Title: polr2g, DNA-directed RNA polymerase II subunit RPB7 in Danio rerio

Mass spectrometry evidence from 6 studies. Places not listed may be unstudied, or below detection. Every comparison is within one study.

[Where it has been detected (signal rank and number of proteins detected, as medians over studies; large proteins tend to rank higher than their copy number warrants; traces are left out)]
- retina	rank 780 of 1300 (1 study)
- PAC2 cells	rank 2300 of 6400 (1 study)
- larva	rank 2500 of 6000 (1 study)
- sperm	rank 2900 of 4700 (1 study)
- embryo	rank 3800 of 7700 (1 study)
- larval trunk	rank 3900 of 5700 (1 study)

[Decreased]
- day 28 (late stationary phase) vs day 4 (early exponential phase), in zebrafish PAC2 embryonic cell line cultured cells: 1.9-fold (n=3)